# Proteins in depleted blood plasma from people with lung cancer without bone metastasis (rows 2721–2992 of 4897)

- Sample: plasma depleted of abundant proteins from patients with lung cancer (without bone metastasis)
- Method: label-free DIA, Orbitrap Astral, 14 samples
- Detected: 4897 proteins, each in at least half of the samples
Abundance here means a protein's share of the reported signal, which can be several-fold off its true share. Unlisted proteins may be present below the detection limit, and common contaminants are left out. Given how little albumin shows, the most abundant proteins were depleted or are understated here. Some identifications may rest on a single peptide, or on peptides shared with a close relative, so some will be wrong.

gene	name	share (ppm)	seen in
ECI2	Enoyl-CoA delta isomerase 2	25	14/14
SIGIRR	Single Ig IL-1-related receptor	25	14/14
MRPL43	Large ribosomal subunit protein mL43	25	12/14
PPP4R4	Serine/threonine-protein phosphatase 4 regulatory subunit 4	25	14/14
CUL3	Cullin-3	25	14/14
NUMBL	Numb-like protein	25	13/14
CERT1	Ceramide transfer protein	25	14/14
PLCB2	1-phosphatidylinositol 4,5-bisphosphate phosphodiesterase beta-2	25	14/14
SLC25A22	Mitochondrial glutamate carrier 1	25	14/14
VIPAS39	Spermatogenesis-defective protein 39 homolog	25	14/14
DHX9	ATP-dependent RNA helicase A	25	14/14
CSDE1	Cold shock domain-containing protein E1	25	14/14
CHP1	Calcineurin B homologous protein 1	25	14/14
GDE1	Glycerophosphodiester phosphodiesterase 1	25	14/14
LIPC	Hepatic triacylglycerol lipase	25	14/14
SHOC2	Leucine-rich repeat protein SHOC-2	25	14/14
RPS20	Small ribosomal subunit protein uS10	25	14/14
ASMTL	Probable bifunctional dTTP/UTP pyrophosphatase/methyltransferase protein	25	14/14
OAS2	2'-5'-oligoadenylate synthase 2	25	10/14
NFKB1	Nuclear factor NF-kappa-B p105 subunit	25	14/14
PRXL2B	Prostamide/prostaglandin F synthase	25	14/14
SCYL1	N-terminal kinase-like protein	25	14/14
MYCBP2	E3 ubiquitin-protein ligase MYCBP2	25	14/14
PRRC1	Protein PRRC1	25	14/14
USP7	Ubiquitin carboxyl-terminal hydrolase 7	25	14/14
KPNA2	Importin subunit alpha-1	25	14/14
ACTR1B	Beta-centractin	25	14/14
AFTPH	Aftiphilin	25	14/14
RNASET2	Ribonuclease T2	25	14/14
GEMIN4	Gem-associated protein 4	25	14/14
LRRC8A	Volume-regulated anion channel subunit LRRC8A	25	14/14
ARR3	Arrestin-C	25	14/14
GORASP1	Golgi reassembly-stacking protein 1	25	13/14
REEP3	Receptor expression-enhancing protein 3	25	14/14
VPS33A	Vacuolar protein sorting-associated protein 33A	25	14/14
RPS15A	Small ribosomal subunit protein uS8	25	14/14
SYVN1	E3 ubiquitin-protein ligase synoviolin	24	14/14
MCEMP1	Mast cell-expressed membrane protein 1	24	14/14
WDR13	WD repeat-containing protein 13	24	14/14
CCZ1B/CCZ1	Vacuolar fusion protein CCZ1 homolog B	24	14/14
TOMM40L	Mitochondrial import receptor subunit TOM40B	24	14/14
ARPC1A	Actin-related protein 2/3 complex subunit 1A	24	14/14
NT5C2	Cytosolic purine 5'-nucleotidase	24	14/14
PRMT5	Protein arginine N-methyltransferase 5	24	14/14
C11orf54	Ester hydrolase C11orf54	24	14/14
EIF3H	Eukaryotic translation initiation factor 3 subunit H	24	14/14
ACVR1	Activin receptor type-1	24	14/14
RUSF1	RUS family member 1	24	14/14
CA13	Carbonic anhydrase 13	24	14/14
ARPP19	cAMP-regulated phosphoprotein 19	24	14/14
PHKB	Phosphorylase b kinase regulatory subunit beta	24	14/14
SLC2A1	Solute carrier family 2, facilitated glucose transporter member 1	24	12/14
WDR11	WD repeat-containing protein 11	24	14/14
RAB3GAP1	Rab3 GTPase-activating protein catalytic subunit	24	14/14
COPS8	COP9 signalosome complex subunit 8	24	14/14
SLC66A2	Solute carrier family 66 member 2	24	14/14
CHMP3	Charged multivesicular body protein 3	24	14/14
MYDGF	Myeloid-derived growth factor	24	14/14
TIMM44	Mitochondrial import inner membrane translocase subunit TIM44	24	14/14
NADK2	NAD kinase 2, mitochondrial	24	14/14
MIEF1	Mitochondrial dynamics protein MIEF1	24	14/14
HMOX2	Heme oxygenase 2	24	13/14
KCNA3	Potassium voltage-gated channel subfamily A member 3	24	14/14
TRIM4	E3 ubiquitin-protein ligase TRIM4	24	14/14
MCUR1	Mitochondrial calcium uniporter regulator 1	24	14/14
GRK2	Beta-adrenergic receptor kinase 1	24	14/14
VPS11	Vacuolar protein sorting-associated protein 11 homolog	24	14/14
HMGB1	High mobility group protein B1	24	14/14
DERA	Deoxyribose-phosphate aldolase	24	14/14
TBC1D5	TBC1 domain family member 5	24	14/14
CPVL	Probable serine carboxypeptidase CPVL	24	14/14
RIC8A	Chaperone Ric-8A	24	14/14
ANKFY1	Rabankyrin-5	24	14/14
BZW2	eIF5-mimic protein 1	24	14/14
RPS18	Small ribosomal subunit protein uS13	24	14/14
RAP2C	Ras-related protein Rap-2c	24	14/14
LARP1	La-related protein 1	24	14/14
NRBP1	Nuclear receptor-binding protein	24	14/14
MRPL41	Large ribosomal subunit protein mL41	24	13/14
TBC1D13	TBC1 domain family member 13	24	14/14
MRPL9	Large ribosomal subunit protein bL9m	24	13/14
STAG2	Cohesin subunit SA-2	23	14/14
SEL1L	Protein sel-1 homolog 1	23	14/14
DGLUCY	D-glutamate cyclase, mitochondrial	23	14/14
PGS1	CDP-diacylglycerol--glycerol-3-phosphate 3-phosphatidyltransferase, mitochondrial	23	14/14
SQSTM1	Sequestosome-1	23	14/14
CTPS2	CTP synthase 2	23	14/14
ARL15	ADP-ribosylation factor-like protein 15	23	14/14
LSR	Lipolysis-stimulated lipoprotein receptor	23	14/14
MTX2	Metaxin-2	23	14/14
CCDC22	Coiled-coil domain-containing protein 22	23	14/14
ZBTB18	Zinc finger and BTB domain-containing protein 18	23	14/14
OMD	Osteomodulin	23	13/14
ZFYVE19	Abscission/NoCut checkpoint regulator	23	12/14
MTMR9	Myotubularin-related protein 9	23	14/14
RANGAP1	Ran GTPase-activating protein 1	23	14/14
ADPGK	ADP-dependent glucokinase	23	14/14
BPNT1	3'(2'),5'-bisphosphate nucleotidase 1	23	14/14
SMAP1	Stromal membrane-associated protein 1	23	14/14
TSFM	Elongation factor Ts, mitochondrial	23	14/14
USE1	Vesicle transport protein USE1	23	14/14
USP38	Ubiquitin carboxyl-terminal hydrolase 38	23	10/14
TKFC	Triokinase/FMN cyclase	23	14/14
MARCO	Macrophage receptor MARCO	23	13/14
SDCBP	Syntenin-1	23	14/14
ALDH5A1	Succinate-semialdehyde dehydrogenase, mitochondrial	23	14/14
GSTM2	Glutathione S-transferase Mu 2	23	14/14
PPP1R21	Protein phosphatase 1 regulatory subunit 21	23	14/14
DPYD	Dihydropyrimidine dehydrogenase [NADP(+)]	23	14/14
ARHGAP17	Rho GTPase-activating protein 17	23	14/14
CRLF3	Cytokine receptor-like factor 3	23	14/14
CEMIP	Cell migration-inducing and hyaluronan-binding protein	23	14/14
RPL35A	Large ribosomal subunit protein eL33	23	9/14
OAS3	2'-5'-oligoadenylate synthase 3	23	14/14
SOD3	Extracellular superoxide dismutase [Cu-Zn]	23	14/14
MYD88	Myeloid differentiation primary response protein MyD88	23	14/14
GLOD4	Glyoxalase domain-containing protein 4	23	13/14
P3H1	Prolyl 3-hydroxylase 1	23	14/14
HSP90AB2P	Putative heat shock protein HSP 90-beta 2	23	13/14
FRYL	Protein furry homolog-like	23	14/14
KPNA6	Importin subunit alpha-7	23	14/14
PGM2L1	Glucose 1,6-bisphosphate synthase	23	14/14
IMUP	Immortalization up-regulated protein	23	13/14
MICALL2	MICAL-like protein 2	23	14/14
GLA	Alpha-galactosidase A	23	13/14
TNPO2	Transportin-2	23	14/14
PIN1	Peptidyl-prolyl cis-trans isomerase NIMA-interacting 1	23	14/14
GBE1	1,4-alpha-glucan-branching enzyme	23	14/14
PAM	Peptidyl-glycine alpha-amidating monooxygenase	23	14/14
DNAJA3	DnaJ homolog subfamily A member 3, mitochondrial	23	14/14
ACSF3	Malonate--CoA ligase ACSF3, mitochondrial	23	14/14
XIRP2	Xin actin-binding repeat-containing protein 2	23	12/14
CCDC9	Coiled-coil domain-containing protein 9	23	14/14
ABCB10	ATP-binding cassette sub-family B member 10, mitochondrial	23	14/14
ATP2B1	Plasma membrane calcium-transporting ATPase 1	23	14/14
STARD3NL	STARD3 N-terminal-like protein	23	13/14
COMMD3	COMM domain-containing protein 3	23	13/14
TFG	Protein TFG	23	13/14
ORAI1	Calcium release-activated calcium channel protein 1	23	14/14
NAGA	Alpha-N-acetylgalactosaminidase	23	14/14
RHBDD1	Rhomboid-related protein 4	23	14/14
RGS19	Regulator of G-protein signaling 19	23	14/14
TMUB1	Transmembrane and ubiquitin-like domain-containing protein 1	23	14/14
LOXL1	Lysyl oxidase homolog 1	22	14/14
PEX13	Peroxisomal membrane protein PEX13	22	12/14
SHMT1	Serine hydroxymethyltransferase, cytosolic	22	12/14
CEP170	Centrosomal protein of 170 kDa	22	14/14
DNAJC16	DnaJ homolog subfamily C member 16	22	14/14
PITHD1	PITH domain-containing protein 1	22	14/14
COPS7A	COP9 signalosome complex subunit 7a	22	14/14
POGLUT2	Protein O-glucosyltransferase 2	22	13/14
MOB1B/MOB1A	MOB kinase activator 1B	22	14/14
MRPL48	Large ribosomal subunit protein mL48	22	14/14
TRAFD1	TRAF-type zinc finger domain-containing protein 1	22	14/14
SEPTIN9	Septin-9	22	14/14
NIT2	Omega-amidase NIT2	22	14/14
STING1	Stimulator of interferon genes protein	22	13/14
LIMD1	LIM domain-containing protein 1	22	14/14
PXDN	Peroxidasin homolog	22	14/14
ZFPL1	Zinc finger protein-like 1	22	14/14
SIPA1	Signal-induced proliferation-associated protein 1	22	14/14
SLC35D1	Nucleotide sugar transporter SLC35D1	22	14/14
PPP6R2	Serine/threonine-protein phosphatase 6 regulatory subunit 2	22	14/14
SPTA1	Spectrin alpha chain, erythrocytic 1	22	14/14
DBT	Lipoamide acyltransferase component of branched-chain alpha-keto acid dehydrogenase complex, mitochondrial	22	14/14
CHST11	Carbohydrate sulfotransferase 11	22	14/14
MDK	Midkine	22	14/14
AGO2	Protein argonaute-2	22	14/14
NSFL1C	NSFL1 cofactor p47	22	14/14
COMMD10	COMM domain-containing protein 10	22	14/14
FNBP1L	Formin-binding protein 1-like	22	14/14
BTD	Biotinidase	22	14/14
RRAGC	Ras-related GTP-binding protein C	22	14/14
ACBD3	Golgi resident protein GCP60	22	14/14
VWA5A	von Willebrand factor A domain-containing protein 5A	22	14/14
TSC22D4	TSC22 domain family protein 4	22	14/14
TIMM50	Mitochondrial import inner membrane translocase subunit TIM50	22	14/14
MRPL33	Large ribosomal subunit protein bL33m	22	14/14
OPA3	Optic atrophy 3 protein	22	14/14
PPP2R5E	Serine/threonine-protein phosphatase 2A 56 kDa regulatory subunit epsilon isoform	22	14/14
KLC4	Kinesin light chain 4	22	14/14
EHHADH	Peroxisomal bifunctional enzyme	22	14/14
PODN	Podocan	22	14/14
SF3B3	Splicing factor 3B subunit 3	22	13/14
LRRC57	Leucine-rich repeat-containing protein 57	22	14/14
GET4	Golgi to ER traffic protein 4 homolog	22	14/14
SHARPIN	Sharpin	22	14/14
SLC25A35	Solute carrier family 25 member 35	22	14/14
ACSF2	Medium-chain acyl-CoA ligase ACSF2, mitochondrial	22	14/14
IRS2	Insulin receptor substrate 2	22	14/14
NENF	Neudesin	22	13/14
PLBD2	Putative phospholipase B-like 2	22	14/14
DDT	D-dopachrome decarboxylase	22	13/14
NIBAN1	Protein Niban 1	22	14/14
ILF3	Interleukin enhancer-binding factor 3	22	14/14
FKBP8	Peptidyl-prolyl cis-trans isomerase FKBP8	22	14/14
DCTN6	Dynactin subunit 6	22	14/14
DYRK1A	Dual specificity tyrosine-phosphorylation-regulated kinase 1A	22	14/14
PLAA	Phospholipase A-2-activating protein	22	14/14
ABCC3	ATP-binding cassette sub-family C member 3	22	14/14
TMCC2	Transmembrane and coiled-coil domains protein 2	22	14/14
MRPL58	Large ribosomal subunit protein mL62	22	14/14
RO60	RNA-binding protein RO60	22	14/14
EIF1AY	Eukaryotic translation initiation factor 1A, Y-chromosomal	21	9/14
GOSR1	Golgi SNAP receptor complex member 1	21	14/14
NIPSNAP1	Protein NipSnap homolog 1	21	14/14
TOMM34	Mitochondrial import receptor subunit TOM34	21	14/14
MAP4	Microtubule-associated protein 4	21	14/14
GSDMA	Gasdermin-A	21	13/14
TRAPPC13	Trafficking protein particle complex subunit 13	21	14/14
H1-4	Histone H1.4	21	14/14
GOLIM4	Golgi integral membrane protein 4	21	14/14
CNPY3	Protein canopy homolog 3	21	14/14
HEATR5B	HEAT repeat-containing protein 5B	21	14/14
STAM2	Signal transducing adapter molecule 2	21	14/14
COMMD4	COMM domain-containing protein 4	21	13/14
ZNRD2	Protein ZNRD2	21	11/14
MPV17	Mitochondrial inner membrane protein Mpv17	21	14/14
UBXN6	UBX domain-containing protein 6	21	14/14
RPS6KA1	Ribosomal protein S6 kinase alpha-1	21	14/14
ZW10	Centromere/kinetochore protein zw10 homolog	21	14/14
DNAJC8	DnaJ homolog subfamily C member 8	21	14/14
RINT1	RAD50-interacting protein 1	21	14/14
WDFY1	WD repeat and FYVE domain-containing protein 1	21	14/14
NIF3L1	NIF3-like protein 1	21	14/14
MPDU1	Mannose-P-dolichol utilization defect 1 protein	21	14/14
TAB2	TGF-beta-activated kinase 1 and MAP3K7-binding protein 2	21	13/14
PYGM	Glycogen phosphorylase, muscle form	21	13/14
GPR108	Protein GPR108	21	14/14
ALG9	Alpha-1,2-mannosyltransferase ALG9	21	14/14
TRAF2	TNF receptor-associated factor 2	21	14/14
RNASE3	Eosinophil cationic protein	21	13/14
SPINT2	Kunitz-type protease inhibitor 2	21	14/14
FAM136A	Protein FAM136A	21	14/14
SCARB2	Lysosome membrane protein 2	21	14/14
SLC15A4	Solute carrier family 15 member 4	21	13/14
CFHR3	Complement factor H-related protein 3	21	14/14
INHBB	Inhibin beta B chain	21	14/14
LTBP4	Latent-transforming growth factor beta-binding protein 4	21	14/14
F8A1	40-kDa huntingtin-associated protein	21	14/14
PPP5C	Serine/threonine-protein phosphatase 5	21	14/14
HYCC1	Hyccin	21	14/14
WIPI2	WD repeat domain phosphoinositide-interacting protein 2	21	14/14
DCUN1D1	DCN1-like protein 1	21	13/14
NAE1	NEDD8-activating enzyme E1 regulatory subunit	21	14/14
FUNDC2	FUN14 domain-containing protein 2	21	14/14
CD34	Hematopoietic progenitor cell antigen CD34	21	13/14
UFC1	Ubiquitin-fold modifier-conjugating enzyme 1	21	14/14
DNAJC10	DnaJ homolog subfamily C member 10	21	14/14
HINT1	Adenosine 5'-monophosphoramidase HINT1	21	14/14
SKIC2	Superkiller complex protein 2	21	14/14
TMED1	Transmembrane emp24 domain-containing protein 1	21	13/14
PGP	Glycerol-3-phosphate phosphatase	21	14/14
KCNK6	Potassium channel subfamily K member 6	21	14/14
TOR1A	Torsin-1A	21	14/14
GCA	Grancalcin	21	14/14
PROKR1	Prokineticin receptor 1	21	13/14
LGALS8	Galectin-8	21	14/14
GAK	Cyclin-G-associated kinase	21	14/14
LPCAT1	Lysophosphatidylcholine acyltransferase 1	21	14/14
EFL1	Elongation factor-like GTPase 1	21	14/14
UPF2	Regulator of nonsense transcripts 2	21	14/14
GTDC1	tRNA-queuosine alpha-mannosyltransferase	21	14/14
GBA2	Non-lysosomal glucosylceramidase	20	14/14
IGF1	Insulin-like growth factor 1	20	14/14
COG3	Conserved oligomeric Golgi complex subunit 3	20	14/14
APOBEC3F	DNA dC->dU-editing enzyme APOBEC-3F	20	14/14
CHST9	Carbohydrate sulfotransferase 9	20	14/14
BCS1L	Mitochondrial chaperone BCS1	20	14/14
MRPL17	Large ribosomal subunit protein bL17m	20	14/14
SNX8	Sorting nexin-8	20	14/14
LST1	Leukocyte-specific transcript 1 protein	20	14/14